CELE_Y60A3A.21, Conserved secreted protein in Caenorhabditis elegans [Q8I4C1]

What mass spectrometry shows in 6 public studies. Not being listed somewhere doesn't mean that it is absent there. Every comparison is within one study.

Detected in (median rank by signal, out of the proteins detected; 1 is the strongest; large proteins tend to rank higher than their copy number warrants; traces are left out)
- adult worm [no. 1100 of 1900 (1 study)]
- whole animal [no. 2300 of 4300 (1 study)]
- whole body [no. 2700 of 5100 (3 studies, 1800 to 3100)]

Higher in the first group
- single whole adult Caenorhabditis elegans worms | adult day 10 vs adult day 1 | 3.8x (n=10)
- single whole adult Caenorhabditis elegans worms | adult day 5 vs adult day 1 | 3.2x (n=11)
- whole L1 larvae of Caenorhabditis elegans lin-52(n771) mutants | UV-B (60 mJ/cm2, 6 h) vs mock treatment | 1.6x (n=5)

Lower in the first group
- single whole aged Caenorhabditis elegans worms | mobility class C vs mobility class B | 1.7x (n=10)